ilvA-2 L-threonine dehydratase, Pseudomonas putida

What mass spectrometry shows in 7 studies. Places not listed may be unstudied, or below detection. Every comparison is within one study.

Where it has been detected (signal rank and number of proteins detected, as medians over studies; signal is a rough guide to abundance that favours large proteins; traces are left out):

* cultured cells; no. 880 of 1800 (7 studies, 670 to 1000)

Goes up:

* acetate-evolved clone vs parental strain, both grown in 100 mM acetate [genome-reduced Pseudomonas putida KT2440 SEM1.4 cells grown on acetate minimal medium]: 1.9x (n=4)

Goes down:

* gacA deletion vs parent strain [engineered Pseudomonas putida KT2440 strain 2162 cells]: 1.8x (n=4)
* acetate vs glucose as carbon source [Pseudomonas putida KT2440 wild-type strain cultures]: 2.9x (n=3)
* high sugar mixture vs glucose minimal medium, evolved strain LSM1 [cells of engineered Pseudomonas putida KT2440 strains]: 2.4x (n=4)
* 48 h vs 8 h in deepwell plates [Pseudomonas putida KT2440 engineered strain 2595]: 1.5x (n=3)